## XIRP1 (Equus caballus xin actin-binding repeat containing 1 (XIRP1), mRNA.), Equus caballus

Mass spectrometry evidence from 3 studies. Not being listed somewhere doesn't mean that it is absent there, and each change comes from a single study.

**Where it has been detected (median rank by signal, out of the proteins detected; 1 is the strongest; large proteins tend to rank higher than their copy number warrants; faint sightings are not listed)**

right ventricle  #370 of 4600 (1 study)
left ventricle  #530 of 3600 (2 studies, 340 to 720)
right atrium  #630 of 3900 (2 studies, 430 to 840)
left atrium  #640 of 3100 (3 studies, 400 to 890)

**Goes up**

atrial fibrillation vs control [left atrium myocardial biopsies of horses]: 2x (n=6)